# cltca (Clathrin heavy chain), Oreochromis niloticus

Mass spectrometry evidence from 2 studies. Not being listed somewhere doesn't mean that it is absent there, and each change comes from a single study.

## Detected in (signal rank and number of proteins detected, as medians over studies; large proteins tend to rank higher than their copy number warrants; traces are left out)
- kidney; no. 240 of 1100 (1 study)
- sperm; no. 480 of 2700 (1 study)

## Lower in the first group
- 32 °C vs 28 °C for 120 days — sperm of adult male Nile tilapia — 1.6× (n=6)